**TCDM_03998 ((d)CMP kinase) in Trypanosoma cruzi**

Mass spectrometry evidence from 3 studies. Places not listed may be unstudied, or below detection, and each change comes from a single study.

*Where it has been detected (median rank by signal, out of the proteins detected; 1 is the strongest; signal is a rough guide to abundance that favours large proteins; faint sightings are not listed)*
- cultured cells: rank 1200 of 3200 (3 studies, 750 to 1700)
- cultured cells (Trypanosoma cruzi with Rattus norvegicus): rank 1800 of 3100 (1 study)

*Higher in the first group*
- Trypanosoma cruzi Sylvio X10 metacyclic trypomastigotes purified from culture vs Trypanosoma cruzi Sylvio X10 epimastigotes from axenic culture | metacyclic trypomastigotes vs epimastigotes | 2-fold (n=4)